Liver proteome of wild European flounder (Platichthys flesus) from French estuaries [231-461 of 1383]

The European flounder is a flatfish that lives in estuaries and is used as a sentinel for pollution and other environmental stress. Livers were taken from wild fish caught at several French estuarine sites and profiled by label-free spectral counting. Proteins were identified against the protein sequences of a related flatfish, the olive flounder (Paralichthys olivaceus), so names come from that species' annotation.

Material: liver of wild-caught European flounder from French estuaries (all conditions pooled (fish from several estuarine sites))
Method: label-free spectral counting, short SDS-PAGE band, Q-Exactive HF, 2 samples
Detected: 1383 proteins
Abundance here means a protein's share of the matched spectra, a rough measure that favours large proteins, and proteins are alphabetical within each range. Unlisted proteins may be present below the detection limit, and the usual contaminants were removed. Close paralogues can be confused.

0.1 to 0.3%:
Gene or accession	Protein
XP_019939237.1	40S ribosomal protein S15a
XP_019943288.1	40S ribosomal protein S20
XP_019949883.1	prohibitin isoform X1
XP_019951693.1	glycerol-3-phosphate dehydrogenase
XP_019953314.1	T-complex protein 1 subunit alpha
XP_019955432.1	26S protease regulatory subunit 7
XP_019960196.1	elongation factor 1-alpha-like
XP_019969304.1	60S ribosomal protein L35a, partial

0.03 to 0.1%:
Gene or accession	Description
rpl31	Large ribosomal subunit protein eL31
XP_019933832.1	60S ribosomal protein L27a
XP_019934607.1	very long-chain acyl-CoA synthetase-like
XP_019934744.1	electron transfer flavoprotein subunit alpha, mitochondrial
XP_019934831.1	dihydrolipoyl dehydrogenase, mitochondrial
XP_019935014.1	proteasome subunit alpha type-1
XP_019935185.1	signal peptidase complex catalytic subunit SEC11A isoform X1
XP_019935560.1	very long-chain acyl-CoA synthetase-like
XP_019935572.1	trans-1,2-dihydrobenzene-1,2-diol dehydrogenase-like
XP_019935708.1	vacuolar protein sorting-associated protein 35
XP_019935939.1	heterogeneous nuclear ribonucleoprotein A0-like
XP_019936553.1	cytochrome P450 2J5-like
XP_019936576.1	fumarate hydratase, mitochondrial
XP_019936630.1	26S proteasome non-ATPase regulatory subunit 1
XP_019936740.1	dimethylaniline monooxygenase
XP_019936784.1	allantoinase, mitochondrial-like
XP_019936938.1	prohibitin-2 isoform X1
XP_019936982.1	calreticulin-like
XP_019937257.1	alcohol dehydrogenase class-3
XP_019937645.1	NAD(P) transhydrogenase, mitochondrial-like
XP_019937947.1	lysosome membrane protein 2-like isoform X1
XP_019937950.1	transcriptional activator protein Pur-beta
XP_019938122.1	ATP synthase subunit alpha, mitochondrial
XP_019938193.1	protein ERGIC-53
XP_019938784.1	aconitate hydratase, mitochondrial
XP_019938801.1	histone H3.3
XP_019938931.1	ornithine aminotransferase, mitochondrial
XP_019938965.1	cAMP-dependent protein kinase type I-alpha regulatory subunit
XP_019939209.1	sialic acid synthase-like
XP_019939389.1	eukaryotic peptide chain release factor subunit 1
XP_019939462.1	peroxisomal acyl-coenzyme A oxidase 1 isoform X1
XP_019939577.1	endoplasmic reticulum resident protein 27
XP_019939612.1	myosin-9-like isoform X1
XP_019939648.1	myosin-11 isoform X1
XP_019939723.1	LOW QUALITY PROTEIN: nodal modulator 1-like
XP_019939808.1	peroxiredoxin-2
XP_019939844.1	protein transport protein Sec23B
XP_019940301.1	CAAX prenyl protease 1 homolog
XP_019940472.1	actin, alpha cardiac-like
XP_019940692.1	glycine N-methyltransferase
XP_019940701.1	LOW QUALITY PROTEIN: MICOS complex subunit MIC60
XP_019940763.1	histidine--tRNA ligase, cytoplasmic isoform X1
XP_019940776.1	dihydrolipoyllysine-residue succinyltransferase component of 2-oxoglutarate dehydrogenase complex, mitochondrial-like
XP_019940972.1	GTP-binding nuclear protein Ran
XP_019941073.1	histone H2A
XP_019941093.1	ester hydrolase C11orf54 homolog
XP_019941207.1	fructose-bisphosphate aldolase C
XP_019941256.1	spectrin beta chain, non-erythrocytic 1-like isoform X1
XP_019941276.1	flotillin-2 isoform X1
XP_019941425.1	hypoxia up-regulated protein 1
XP_019941507.1	60S ribosomal protein L23a
XP_019941652.1	T-complex protein 1 subunit theta isoform X1
XP_019941675.1	beta-glucuronidase
XP_019941680.1	V-type proton ATPase catalytic subunit A-like
XP_019941947.1	peptidyl-prolyl cis-trans isomerase FKBP11
XP_019942205.1	keratin, type I cytoskeletal 18-like
XP_019942304.1	nucleolar protein 56
XP_019942459.1	keratin, type II cytoskeletal 8-like
XP_019942682.1	cytochrome b-c1 complex subunit 1, mitochondrial
XP_019942923.1	enoyl-CoA hydratase, mitochondrial
XP_019943007.1	carboxypeptidase B
XP_019943053.1	40S ribosomal protein S24
XP_019943124.1	T-complex protein 1 subunit epsilon
XP_019943249.1	leukocyte elastase inhibitor-like
XP_019943270.1	glycine--tRNA ligase
XP_019943809.1	pre-mRNA-processing-splicing factor 8
XP_019944156.1	2-oxoisovalerate dehydrogenase subunit alpha, mitochondrial
XP_019944396.1	aminomethyltransferase, mitochondrial
XP_019944471.1	chymotrypsin-like elastase family member 2A
XP_019944627.1	choline dehydrogenase, mitochondrial
XP_019944758.1	guanine nucleotide-binding protein G(I)/G(S)/G(T) subunit beta-1
XP_019944888.1	intermediate filament protein ON3-like
XP_019945229.1	inorganic pyrophosphatase
XP_019945405.1	2-amino-3-carboxymuconate-6-semialdehyde decarboxylase isoform X1
XP_019945470.1	unconventional myosin-Ib isoform X1
XP_019945842.1	peroxisomal bifunctional enzyme
XP_019945879.1	glutathione S-transferase A-like
XP_019946232.1	protein NDRG1
XP_019946830.1	rRNA 2'-O-methyltransferase fibrillarin
XP_019946836.1	succinate dehydrogenase [ubiquinone] flavoprotein subunit, mitochondrial
XP_019946990.1	proteasome subunit alpha type-2
XP_019947423.1	26S protease regulatory subunit 10B
XP_019947432.1	heat shock protein HSP 90-alpha
XP_019947510.1	26S protease regulatory subunit 4
XP_019947586.1	scavenger receptor cysteine-rich type 1 protein M130-like isoform X1
XP_019947872.1	3-oxo-5-beta-steroid 4-dehydrogenase
XP_019948197.1	pyruvate kinase PKM-like
XP_019948371.1	transmembrane 9 superfamily member 3
XP_019948459.1	valine--tRNA ligase
XP_019948631.1	tubulin beta chain isoform X2
XP_019949211.1	glutamine--fructose-6-phosphate aminotransferase [isomerizing] 1-like
XP_019949316.1	U5 small nuclear ribonucleoprotein 200 kDa helicase
XP_019949896.1	60S ribosomal protein L19 isoform X1
XP_019950181.1	eukaryotic translation initiation factor 3 subunit D isoform X1
XP_019950290.1	60S ribosomal protein L27
XP_019950602.1	alpha-2-macroglobulin-like isoform X1
XP_019950625.1	NADPH--cytochrome P450 reductase
XP_019950655.1	eukaryotic translation initiation factor 4 gamma 1-like isoform X1
XP_019950692.1	14-3-3 protein epsilon isoform X1
XP_019950715.1	coatomer subunit delta isoform X1
XP_019950731.1	translocon-associated protein subunit gamma
XP_019950738.1	phenylalanine--tRNA ligase beta subunit isoform X1
XP_019950885.1	acetolactate synthase-like protein
XP_019951286.1	60S ribosomal protein L34
XP_019951310.1	V-type proton ATPase subunit B, brain isoform
XP_019951492.1	cytochrome P450 3A40-like
XP_019951675.1	eukaryotic translation initiation factor 3 subunit L isoform X1
XP_019951690.1	glucose-6-phosphate 1-dehydrogenase isoform X1
XP_019951731.1	ubiquitin-like modifier-activating enzyme 1
XP_019951916.1	glutamine--tRNA ligase
XP_019952071.1	60S ribosomal protein L22-like
XP_019952090.1	isoleucine--tRNA ligase, cytoplasmic
XP_019952389.1	40S ribosomal protein S10
XP_019952707.1	dipeptidyl peptidase 3 isoform X1
XP_019952741.1	leucine--tRNA ligase, cytoplasmic
XP_019952903.1	T-complex protein 1 subunit zeta
XP_019952981.1	acetyl-CoA acetyltransferase, cytosolic
XP_019953039.1	apolipoprotein B-100-like
XP_019953119.1	eukaryotic translation initiation factor 2 subunit 1
XP_019953276.1	transmembrane emp24 domain-containing protein 10
XP_019953448.1	UDP-glucose:glycoprotein glucosyltransferase 1
XP_019953689.1	LOW QUALITY PROTEIN: obg-like ATPase 1
XP_019953781.1	propionyl-CoA carboxylase beta chain, mitochondrial
XP_019954347.1	26S protease regulatory subunit 6A
XP_019954474.1	methenyltetrahydrofolate synthase domain-containing protein isoform X1
XP_019954492.1	lysine--tRNA ligase isoform X1
XP_019954502.1	proteasome subunit alpha type-7-like
XP_019954774.1	lysosome membrane protein 2-like isoform X1
XP_019954792.1	glycine dehydrogenase (decarboxylating), mitochondrial
XP_019954811.1	voltage-dependent anion-selective channel protein 2-like isoform X2
XP_019954823.1	putative aminopeptidase W07G4.4
XP_019954824.1	fumarylacetoacetate hydrolase domain-containing protein 2-like isoform X1
XP_019954855.1	threonine--tRNA ligase, cytoplasmic
XP_019954878.1	peroxisomal multifunctional enzyme type 2
XP_019955013.1	GTP cyclohydrolase 1-like
XP_019955037.1	fibrillin-1
XP_019955230.1	catenin alpha-1-like
XP_019955333.1	40S ribosomal protein S15
XP_019955353.1	deoxyribose-phosphate aldolase
XP_019955526.1	phosphate carrier protein, mitochondrial isoform X1
XP_019955672.1	ras-related protein Rab-1A-like
XP_019955838.1	ADP/ATP translocase 1
XP_019955985.1	pre-mRNA-splicing factor ATP-dependent RNA helicase DHX15
XP_019956569.1	alcohol dehydrogenase
XP_019956716.1	protein disulfide-isomerase A2-like
XP_019956846.1	mitochondrial uncoupling protein 2-like
XP_019957188.1	GDH/6PGL endoplasmic bifunctional protein
XP_019957326.1	cytochrome P450 2K1-like
XP_019957533.1	60S ribosomal protein L30
XP_019957571.1	cytosolic non-specific dipeptidase-like
XP_019957883.1	60S ribosomal protein L35
XP_019958043.1	dolichyl-diphosphooligosaccharide--protein glycosyltransferase subunit STT3B
XP_019958061.1	40S ribosomal protein S27
XP_019958271.1	succinyl-CoA:3-ketoacid coenzyme A transferase 1, mitochondrial
XP_019958325.1	peroxisomal sarcosine oxidase
XP_019958509.1	hydroxyacid oxidase 1
XP_019958513.1	AP-2 complex subunit alpha-1 isoform X1
XP_019958526.1	4-aminobutyrate aminotransferase, mitochondrial
XP_019958780.1	heat shock 70 kDa protein 4
XP_019959114.1	propionyl-CoA carboxylase alpha chain, mitochondrial
XP_019959340.1	signal recognition particle subunit SRP72
XP_019959379.1	electron transfer flavoprotein-ubiquinone oxidoreductase, mitochondrial
XP_019959487.1	NADH-ubiquinone oxidoreductase 75 kDa subunit, mitochondrial-like
XP_019959738.1	glutathione S-transferase theta-3-like
XP_019960126.1	dnaJ homolog subfamily B member 11
XP_019960231.1	APOBEC1 complementation factor-like
XP_019960279.1	citrate synthase, mitochondrial
XP_019960291.1	crystallin J1A-like
XP_019960392.1	serine/threonine-protein phosphatase alpha-2 isoform-like
XP_019960913.1	asparagine--tRNA ligase, cytoplasmic isoform X1
XP_019960923.1	quinone oxidoreductase
XP_019961566.1	alanine--tRNA ligase, cytoplasmic-like
XP_019961655.1	puromycin-sensitive aminopeptidase
XP_019961751.1	ATP-binding cassette sub-family E member 1-like
XP_019962049.1	cytochrome P450 4V2
XP_019962365.1	phosphatidylinositol-binding clathrin assembly protein-like isoform X1
XP_019962518.1	desmoplakin isoform X1
XP_019962873.1	far upstream element-binding protein 1 isoform X1
XP_019962972.1	tubulin alpha chain-like
XP_019963205.1	F-actin-capping protein subunit beta isoform X2
XP_019963319.1	coatomer subunit beta'
XP_019963410.1	cytochrome P450 2K1-like
XP_019963970.1	sideroflexin-2
XP_019964141.1	4-hydroxy-2-oxoglutarate aldolase, mitochondrial-like, partial
XP_019964510.1	glutaryl-CoA dehydrogenase, mitochondrial-like isoform X1
XP_019964578.1	ras-related protein Rab-2A
XP_019964587.1	60S ribosomal protein L24
XP_019964599.1	actin-related protein 2
XP_019964718.1	antithrombin-III
XP_019964782.1	15-hydroxyprostaglandin dehydrogenase
XP_019964860.1	carbonyl reductase
XP_019964870.1	arginine--tRNA ligase, cytoplasmic
XP_019965267.1	60S ribosomal protein L37a
XP_019965285.1	C-1-tetrahydrofolate synthase, cytoplasmic-like, partial
XP_019965324.1	arginase, hepatic-like
XP_019965384.1	formimidoyltransferase-cyclodeaminase-like
XP_019965415.1	AP-2 complex subunit mu isoform X1
XP_019965416.1	40S ribosomal protein S17
XP_019965442.1	H/ACA ribonucleoprotein complex subunit 4
XP_019965459.1	S-adenosylmethionine synthase
XP_019965504.1	dihydropyrimidinase-related protein 2
XP_019965563.1	ADP-ribosylation factor 1-like
XP_019965709.1	amine oxidase [flavin-containing]
XP_019965975.1	eukaryotic translation initiation factor 5A-1-like
XP_019965995.1	C-1-tetrahydrofolate synthase, cytoplasmic-like
XP_019966168.1	CAD protein, partial
XP_019966250.1	maleylacetoacetate isomerase isoform X1
XP_019966540.1	cullin-associated NEDD8-dissociated protein 1
XP_019967394.1	medium-chain specific acyl-CoA dehydrogenase, mitochondrial
XP_019967638.1	alanine--tRNA ligase, cytoplasmic-like
XP_019967815.1	triokinase/FMN cyclase
XP_019967927.1	non-specific lipid-transfer protein
XP_019967947.1	beta-enolase
XP_019968034.1	eukaryotic translation initiation factor 2 subunit 3 isoform X1
XP_019968065.1	fibrinogen beta chain
XP_019968369.1	ATP synthase subunit gamma, mitochondrial isoform X1
XP_019968448.1	T-complex protein 1 subunit delta
XP_019968726.1	2-amino-3-ketobutyrate coenzyme A ligase, mitochondrial
XP_019968885.1	6-phosphofructo-2-kinase/fructose-2,6-bisphosphatase 1-like, partial
XP_019969274.1	cathepsin D-like
XP_019969404.1	transmembrane emp24 domain-containing protein 9-like
XP_019969629.1	formimidoyltransferase-cyclodeaminase, partial
XP_019969650.1	uncharacterized protein LOC109648299